Title: CHLRE_06g272050v5, phosphoglycerate mutase (2,3-diphosphoglycerate-independent), Chlamydomonas reinhardtii

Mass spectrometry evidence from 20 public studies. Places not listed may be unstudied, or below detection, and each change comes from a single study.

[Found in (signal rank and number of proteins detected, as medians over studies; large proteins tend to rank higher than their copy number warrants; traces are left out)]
• cultured cells [no. 230 of 2400 (14 studies, middle half 150 to 320)]

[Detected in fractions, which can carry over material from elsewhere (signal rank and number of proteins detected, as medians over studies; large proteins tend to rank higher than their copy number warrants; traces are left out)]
• culture medium [no. 17 of 450 (1 study)]
• cultured cells, culture medium [no. 33 of 690 (1 study)]
• cultured cells, extracellular vesicles [no. 110 of 1400 (1 study)]
• cultured cells, cilia [no. 120 of 820 (1 study)]
• thylakoids, BN-PAGE gel region [no. 140 of 820 (1 study)]
• cultured cells, thylakoids [no. 350 of 2200 (1 study)]
• cultured cells, membranes [no. 320 of 1800 (1 study)]
• cilia [no. 280 of 1100 (1 study)]